Ighv9-2 – Immunoglobulin heavy variable V9-2, Mus musculus

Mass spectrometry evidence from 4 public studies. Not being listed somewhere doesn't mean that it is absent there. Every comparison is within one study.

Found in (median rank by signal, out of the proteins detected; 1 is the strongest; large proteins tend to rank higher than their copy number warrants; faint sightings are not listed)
- bloodstream-form parasites (Trypanosoma brucei brucei with Mus musculus)	no. 1600 of 5300 (1 study)
- cerebrospinal fluid	no. 1400 of 2200 (1 study)
- heart	no. 3200 of 6000 (1 study)
- testis	no. 3900 of 8600 (1 study)

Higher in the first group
- blood plasma of C57BL/6 (Black) mice; 12 days after Trypanosoma brucei brucei infection vs before infection, in control Black mice: 100x (n=3)

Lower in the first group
- blood plasma of C57BL/6 (Black) mice; 5 days after Trypanosoma brucei brucei infection vs before infection, in control Black mice: 2.4x (n=4)
- blood plasma of haptoglobin-knockout mice; 5 days after Trypanosoma brucei brucei infection vs before infection, in haptoglobin-knockout mice: 1.6x (n=4)